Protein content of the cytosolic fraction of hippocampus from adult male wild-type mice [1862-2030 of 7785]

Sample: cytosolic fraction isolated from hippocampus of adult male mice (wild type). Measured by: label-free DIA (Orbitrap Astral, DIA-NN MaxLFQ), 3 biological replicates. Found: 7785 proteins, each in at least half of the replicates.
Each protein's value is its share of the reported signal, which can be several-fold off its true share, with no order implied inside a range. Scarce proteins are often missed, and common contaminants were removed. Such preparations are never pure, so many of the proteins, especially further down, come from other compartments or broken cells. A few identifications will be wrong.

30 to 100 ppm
2900026A02Rik
Alanyl-tRNA editing protein Aarsd1 (Aarsd1) | known location: cytoplasm
Monoacylglycerol lipase ABHD6 (Abhd6) | known location: late endosome membrane and lysosome
ATPase family gene 2 protein homolog A (Afg2a) | known location: cytoplasm and mitochondrion
CD166 antigen (Alcam) | known location: cell membrane and cell projection
THO complex subunit 4 (Alyref) | known location: nucleus and cytoplasm
Mineralization regulator ANKH (Ankh) | known location: cell membrane
Ankyrin repeat and IBR domain-containing protein 1 (Ankib1)
Adipocyte plasma membrane-associated protein (Apmap) | known location: membrane
DCC-interacting protein 13-beta (Appl2) | known location: early endosome membrane and nucleus
ADP-ribosylation factor 6 (Arf6) | known location: cytoplasm and cytosol
Rho GTPase-activating protein 39 (Arhgap39) | known location: nucleus
Rho guanine nucleotide exchange factor 12 (Arhgef12) | known location: cytoplasm and membrane
Rho guanine nucleotide exchange factor 4 (Arhgef4) | known location: cytoplasm
E3 ubiquitin-protein ligase ARIH2 (Arih2) | known location: nucleus and cytoplasm
Armadillo repeat-containing protein 8 (Armc8) | known location: nucleus and cytoplasm
Sodium/potassium-transporting ATPase subunit beta-3 (Atp1b3) | known location: apical cell membrane and basolateral cell membrane
BRISC and BRCA1-A complex member 2 (Babam2) | known location: cytoplasm and nucleus
Apoptosis regulator BAX (Bax) | known location: mitochondrion and cytoplasm
BCAS3 microtubule associated cell migration factor (Bcas3) | known location: nucleus and cytoplasm
Serine/threonine-protein kinase BRSK1 (Brsk1) | known location: cytoplasm and nucleus
Voltage-dependent calcium channel subunit alpha-2/delta-1 (Cacna2d1) | known location: membrane and cell membrane
Cell adhesion molecule 1 (Cadm1) | known location: cell membrane and synaptic cell membrane
Coiled-coil domain-containing protein 91 (Ccdc91) | known location: membrane and Golgi
Centrosomal protein of 170 kDa (Cep170) | known location: cytoplasm and cytoskeleton
Ceramide transfer protein (Cert1) | known location: cytoplasm and Golgi
Charged multivesicular body protein 7 (Chmp7) | known location: cytoplasm and nucleus
Chloride intracellular channel protein 6 (Clic6) | known location: cytoplasm and cell membrane
CCR4-NOT transcription complex subunit 1 (Cnot1) | known location: cytoplasm and p-body
Conserved oligomeric Golgi complex subunit 4 (Cog4) | known location: cytoplasm and cytosol
Protein cereblon (Crbn) | known location: cytoplasm and nucleus
Cysteine-rich protein 2 (Crip2)
Catenin alpha-1 (Ctnna1) | known location: cytoplasm and cytoskeleton
Catenin beta-1 (Ctnnb1) | known location: cytoplasm and nucleus
Cullin-4A (Cul4a)
NADH-cytochrome b5 reductase 3 (Cyb5r3) | known location: endoplasmic reticulum and mitochondrion
Dynactin subunit 5 (Dctn5) | known location: cytoplasm and cytoskeleton
Aromatic-L-amino-acid decarboxylase (Ddc)
Diacylglycerol kinase eta (Dgkh) | known location: cytoplasm and cell membrane
Disks large-associated protein 1 (Dlgap1) | known location: cell membrane and postsynaptic density
Dystrophin (Dmd) | known location: cell membrane and sarcolemma
DnaJ homolog subfamily A member 4 (Dnaja4) | known location: membrane
DnaJ homolog subfamily C member 16 (Dnajc16) | known location: endoplasmic reticulum
Dr1-associated corepressor (Drap1) | known location: nucleus
Enoyl-CoA hydratase, mitochondrial (Echs1) | known location: mitochondrion
Eukaryotic translation initiation factor 1b (Eif1b)
Elongin-A (Eloa) | known location: nucleus
Ephrin type-A receptor 4 (Epha4) | known location: cell membrane and cell projection
Ethanolamine kinase 1 (Etnk1) | known location: cytoplasm
Fumarylacetoacetase (Fah)
Constitutive coactivator of PPAR-gamma-like protein 1 (FAM120A) | known location: cytoplasm and cell membrane
F-box only protein 44 (Fbxo44)
Flotillin-2 (Flot2) | known location: cell membrane and membrane
Protein farnesyltransferase/geranylgeranyltransferase type-1 subunit alpha (Fnta)
FXYD domain-containing ion transport regulator 6 (Fxyd6) | known location: cell membrane
FXYD domain-containing ion transport regulator 7 (Fxyd7) | known location: cell membrane
GRB2-associated and regulator of MAPK protein (Garem1)
Glutamine amidotransferase-like class 1 domain-containing protein 1 (Gatd1) | known location: secreted and early endosome
ADP-ribosylation factor-binding protein GGA1 (Gga1) | known location: Golgi and endosome membrane
Glutathione hydrolase 7 (Ggt7) | known location: membrane
Gap junction alpha-1 protein (Gja1) | known location: cell membrane and cell junction
Mannose-1-phosphate guanylyltransferase regulatory subunit alpha (Gmppa) | known location: cytoplasm
Gnas
Guanine nucleotide-binding protein G(I)/G(S)/G(O) subunit gamma-3 (Gng3) | known location: cell membrane
Guanine nucleotide-binding protein G(I)/G(S)/G(O) subunit gamma-7 (Gng7) | known location: cell membrane
N-acetylglucosamine-6-sulfatase (Gns) | known location: lysosome
Gucy1a2
Hyaluronan and proteoglycan link protein 4 (Hapln4) | known location: secreted and extracellular space
Protein deacetylase HDAC6 (Hdac6) | known location: cytoplasm and cytoskeleton
HEAT repeat-containing protein 5B (Heatr5b) | known location: cytoplasm and perinuclear region
Heme oxygenase 2 (Hmox2) | known location: microsome membrane and endoplasmic reticulum
Heterogeneous nuclear ribonucleoprotein M (Hnrnpm) | known location: nucleus
Homer protein homolog 2 (Homer2) | known location: cytoplasm and cell membrane
Hippocalcin-like protein 1 (Hpcal1) | known location: membrane
3-hydroxyacyl-CoA dehydrogenase type-2 (Hsd17b10) | known location: mitochondrion
BTB/POZ domain-containing protein KCTD8 (Kctd8) | known location: presynaptic cell membrane and postsynaptic cell membrane
Kinase suppressor of Ras 1 (Ksr1) | known location: cytoplasm and membrane
Lethal(2) giant larvae protein homolog 1 (Llgl1) | known location: early endosome membrane and Golgi
Acyl-protein thioesterase 1 (Lypla1) | known location: cytoplasm and cell membrane
Macf1
Myelin-associated glycoprotein (Mag) | known location: cell membrane and membrane raft
Mitogen-activated protein kinase kinase kinase kinase 4 (Map4k4) | known location: cytoplasm
Methionine aminopeptidase 2 (Metap2) | known location: cytoplasm
Migration and invasion enhancer 1 (Mien1) | known location: cytoplasm and cytosol
Moesin (Msn) | known location: cell membrane and cytoplasm
Metastasis-associated protein MTA2 (Mta2) | known location: nucleus
Myeloid-derived growth factor (Mydgf) | known location: secreted and endoplasmic reticulum
MYG1 exonuclease (Myg1) | known location: nucleus and nucleoplasm
N-alpha-acetyltransferase 10 (Naa10) | known location: cytoplasm and nucleus
Peptide-N(4)-(N-acetyl-beta-glucosaminyl)asparagine amidase (Ngly1) | known location: cytoplasm
Deaminated glutathione amidase (Nit1) | known location: mitochondrion and cytoplasm
Omega-amidase NIT2 (Nit2) | known location: cytoplasm
NmrA-like family domain-containing protein 1 (Nmral1) | known location: cytoplasm and perinuclear region
Glycylpeptide N-tetradecanoyltransferase 2 (Nmt2) | known location: cytoplasm and membrane
Nuclear receptor-binding protein (Nrbp1) | known location: cytoplasm and cell cortex
Nuclear receptor-binding protein 2 (Nrbp2) | known location: cytoplasm
Diphosphoinositol polyphosphate phosphohydrolase 2 (Nudt4) | known location: cytoplasm
Numb-like protein (Numbl) | known location: cytoplasm
Opioid growth factor receptor (Ogfr) | known location: cytoplasm and nucleus
Pcx
Choline-phosphate cytidylyltransferase B (Pcyt1b) | known location: endoplasmic reticulum and cytoplasm
Phosducin-like protein 3 (Pdcl3) | known location: cytoplasm and perinuclear region
Retinal rod rhodopsin-sensitive cGMP 3',5'-cyclic phosphodiesterase subunit delta (Pde6d) | known location: cytoplasm and cytosol
Phosphopentomutase (Pgm2) | known location: cytoplasm and cytosol
Phosphatidylinositol 4-phosphate 5-kinase type-1 alpha (Pip5k1a) | known location: cell membrane and cytoplasm
Membrane-associated phosphatidylinositol transfer protein 2 (Pitpnm2) | known location: endomembrane system and cytoplasm
Plekha5
Perilipin-3 (Plin3) | known location: lipid droplet and endosome membrane
DNA polymerase delta subunit 3 (Pold3) | known location: cytoplasm and nucleus
Protein phosphatase 1G (Ppm1g) | known location: nucleus and membrane
Ppp1r9a
Serine/threonine-protein phosphatase 2A 56 kDa regulatory subunit alpha isoform (Ppp2r5a) | known location: cytoplasm and nucleus
Palmitoyl-protein thioesterase 1 (Ppt1) | known location: lysosome and secreted
PRA1 family protein 2 (Praf2) | known location: endosome membrane
5'-AMP-activated protein kinase subunit gamma-2 (Prkag2)
Pre-mRNA-processing factor 19 (Prpf19) | known location: nucleus and nucleoplasm
U4/U6 small nuclear ribonucleoprotein Prp3 (Prpf3) | known location: nucleus
Parvalbumin alpha (Pvalb)
Ras-related protein Rab-4A (Rab4a) | known location: membrane and cytoplasm
Ras-related protein Rab-8A (Rab8a) | known location: cell membrane and Golgi
E3 SUMO-protein ligase RanBP2 (Ranbp2) | known location: nucleus and nuclear pore complex
Ras-related protein Rap-1A (Rap1a) | known location: cell membrane and cell junction
Rasa1
RILP-like protein 1 (Rilpl1) | known location: cytoplasm and cytosol
Dolichyl-diphosphooligosaccharide--protein glycosyltransferase subunit 1 (Rpn1) | known location: endoplasmic reticulum
Protein SCAI (Scai) | known location: membrane and nucleus
Sec24c
Septin-4 (Septin4) | known location: cytoplasm and cell projection
Seizure 6-like protein (Sez6l) | known location: cell membrane and endoplasmic reticulum
Splicing factor 3B subunit 3 (Sf3b3) | known location: nucleus
SH3 and multiple ankyrin repeat domains protein 1 (Shank1) | known location: cytoplasm and synapse
Signal-induced proliferation-associated 1-like protein 1 (Sipa1l1) | known location: cytoplasm and cytoskeleton
Neutral amino acid transporter A (Slc1a4) | known location: membrane and melanosome
Sodium-coupled neutral amino acid transporter 3 (Slc38a3) | known location: cell membrane and basolateral cell membrane
Small nuclear ribonucleoprotein G (Snrpg) | known location: cytoplasm and cytosol
Sorting nexin-4 (Snx4) | known location: early endosome and early endosome membrane
Sorting nexin-5 (Snx5) | known location: endosome and early endosome
Sorting nexin-6 (Snx6) | known location: early endosome membrane and cytoplasmic vesicle
Spartin (Spart) | known location: cytoplasm and midbody
Spectrin beta chain, erythrocytic (Sptb) | known location: cytoplasm and cytoskeleton
Sptbn4
Syntaxin-16 (Stx16) | known location: Golgi
Tbc1d22b
Transcription elongation factor A protein 1 (Tcea1) | known location: nucleus
Talin-1 (Tln1) | known location: cell projection and ruffle membrane
Transmembrane protein 33 (Tmem33) | known location: endoplasmic reticulum and melanosome
Thioredoxin-related transmembrane protein 2 (Tmx2) | known location: endoplasmic reticulum and mitochondrion
Trafficking protein particle complex subunit 5 (Trappc5) | known location: Golgi and endoplasmic reticulum
Tumor susceptibility gene 101 protein (Tsg101) | known location: cytoplasm and early endosome membrane
Splicing factor U2AF 35 kDa subunit (U2af1) | known location: nucleus
UDP-N-acetylhexosamine pyrophosphorylase-like protein 1 (Uap1l1)
Ubiquitin-associated protein 1 (Ubap1) | known location: cytoplasm and cytosol
Ubiquitin-conjugating enzyme E2 E3 (Ube2e3) | known location: nucleus and cytoplasm
Ubiquitin-conjugating enzyme E2 Z (Ube2z) | known location: cytoplasm and nucleus
Ubiquitin domain-containing protein UBFD1 (Ubfd1)
Ubiquitin-like domain-containing CTD phosphatase 1 (Ublcp1) | known location: nucleus
UBX domain-containing protein 7 (Ubxn7) | known location: nucleus
Uridine-cytidine kinase-like 1 (Uckl1) | known location: cytoplasm and nucleus
Ubiquitin recognition factor in ER-associated degradation protein 1 (Ufd1) | known location: nucleus and cytoplasm
Protein unc-13 homolog A (Unc13a) | known location: cytoplasm and cell membrane
Vps13d
Vacuolar protein sorting-associated protein 4A (Vps4a) | known location: late endosome membrane and midbody
Vacuolar protein sorting-associated protein 4B (Vps4b) | known location: late endosome membrane
Vacuolar protein sorting-associated protein 52 homolog (Vps52) | known location: Golgi and endosome membrane
Vesicle transport through interaction with t-SNAREs homolog 1B (Vti1b) | known location: early endosome membrane and late endosome membrane
Actin-binding protein WASF3 (Wasf3) | known location: cytoplasm and cytoskeleton
Methylosome protein WDR77 (Wdr77) | known location: nucleus and cytoplasm
YTH domain-containing family protein 3 (Ythdf3) | known location: cytoplasm and cytosol
Zinc finger and BTB domain-containing protein 18 (Zbtb18) | known location: nucleus